PNPO Pyridoxine-5'-phosphate oxidase in Bos taurus [Q5E9K3]

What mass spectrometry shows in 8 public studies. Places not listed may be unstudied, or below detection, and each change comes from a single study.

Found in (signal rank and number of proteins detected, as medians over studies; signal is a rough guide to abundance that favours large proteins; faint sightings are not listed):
- liver  rank 200 of 720 (1 study)
- vitreous humor  rank 590 of 1200 (1 study)
- submandibular gland  rank 1100 of 3100 (1 study)
- kidney  rank 1800 of 5200 (1 study)
- soft palate epithelial cells (Bos taurus with Foot-and-mouth disease virus)  rank 1400 of 2400 (1 study)
- granulosa cells  rank 1800 of 4100 (1 study)
- anterior pituitary  rank 1900 of 3800 (1 study)
- arcuate nucleus  rank 2800 of 4300 (1 study)